# VITISV_037578 (Uncharacterized protein) in Vitis vinifera [A5C5V6]

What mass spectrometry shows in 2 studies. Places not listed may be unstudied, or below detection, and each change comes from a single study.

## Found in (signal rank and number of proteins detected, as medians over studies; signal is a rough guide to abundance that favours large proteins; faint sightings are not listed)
- berry skin (Vitis vinifera with Vitis labrusca) [rank 70 of 820 (1 study)]
- leaf petiole [rank 200 of 3900 (1 study)]
- berry skin [rank 140 of 1000 (1 study)]
- berry skin (Vitis vinifera with Vitis berlandieri with Vitis riparia) [rank 150 of 1000 (1 study)]
- leaf petiole (Vitis vinifera with Grapevine red blotch virus) [rank 360 of 4000 (1 study)]
- leaf [rank 1100 of 2900 (1 study)]
- leaf (Vitis vinifera with Grapevine red blotch virus) [rank 1200 of 3000 (1 study)]

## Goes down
- Grapevine red blotch virus infection vs non-infected, in leaf petioles of field-grown Gamay grapevines: 1.8x (n=3)